== CHLRE_08g358526v5 – ADP,ATP carrier protein in Chlamydomonas reinhardtii ==

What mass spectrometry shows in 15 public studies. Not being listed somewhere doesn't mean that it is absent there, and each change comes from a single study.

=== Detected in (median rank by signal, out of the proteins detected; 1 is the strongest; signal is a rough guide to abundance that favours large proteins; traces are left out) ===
- cultured cells [#69 of 2600 (11 studies, middle half 51 to 220)]

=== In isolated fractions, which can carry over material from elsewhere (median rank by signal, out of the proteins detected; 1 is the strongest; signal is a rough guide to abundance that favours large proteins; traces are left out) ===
- cultured cells, membranes [#25 of 1800 (1 study)]
- cultured cells, thylakoids [#73 of 2200 (1 study)]
- cultured cells, lipid droplets [#52 of 390 (1 study)]
- cilia [#160 of 1100 (1 study)]
- thylakoids, BN-PAGE gel region [#230 of 820 (1 study)]